**CRISP3 (Cysteine-rich secretory protein 2), Bos taurus**

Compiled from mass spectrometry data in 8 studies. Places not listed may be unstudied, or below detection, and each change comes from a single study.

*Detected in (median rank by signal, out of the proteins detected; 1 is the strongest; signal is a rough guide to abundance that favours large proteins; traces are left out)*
• Brie cheese (microbial community with Bos taurus) | no. 39 of 1400 (1 study)
• cottage cheese (microbial community with Bos taurus) | no. 34 of 700 (1 study)
• yogurt (microbial community with Bos taurus) | no. 33 of 580 (1 study)
• milk | no. 33 of 400 (3 studies, 32 to 74)
• milk somatic cells | no. 79 of 1500 (1 study)
• kefir (microbial community with Bos taurus) | no. 43 of 390 (1 study)
• sour cream (microbial community with Bos taurus) | no. 49 of 400 (1 study)
• milk (Bos mutus with Bos taurus) | no. 66 of 410 (1 study)
• rumen epithelium | no. 1200 of 3000 (1 study)

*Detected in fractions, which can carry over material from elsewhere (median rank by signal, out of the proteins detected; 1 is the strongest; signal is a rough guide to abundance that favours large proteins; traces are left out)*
• infant formula, extracellular vesicles | no. 22 of 480 (1 study)
• milk, extracellular vesicles | no. 40 of 490 (1 study)
• seminal plasma, extracellular vesicles | no. 510 of 1800 (1 study)